ZNF709 – Zinc finger protein 709, Homo sapiens

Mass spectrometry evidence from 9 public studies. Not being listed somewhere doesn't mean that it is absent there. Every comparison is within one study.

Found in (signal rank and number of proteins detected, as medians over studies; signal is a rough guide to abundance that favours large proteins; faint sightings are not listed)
- MO3.13 cells — no. 940 of 1700 (1 study)
- iPSC-derived midbrain progenitor cells — no. 2300 of 6700 (1 study)
- craniopharyngioma — no. 2900 of 5300 (1 study)
- A673 cells — no. 4100 of 6300 (1 study)
- medulloblastoma — no. 5300 of 8200 (1 study)
- medulloblastoma tumor — no. 5400 of 8300 (1 study)
- iPSC-derived dopaminergic neurons — no. 5900 of 8800 (1 study)

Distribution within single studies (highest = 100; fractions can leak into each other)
- RPMI-8402 cells 100, P30-OHKUBO cells 84, Kasumi-9 cells 82, MHH-CALL-3 cells 76, down to CCRF-SB cells 11

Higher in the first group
- human hiPSC-derived Ngn2-induced neurons vs human hiPSCs; Ngn2-induced neurons (18 days) vs hiPSCs: 3-fold (n=2)

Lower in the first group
- human HEK293 wild-type cells; hypoxia (1% O2, 1 week) vs normoxia (21% O2): quantified only in Normoxia (n=3)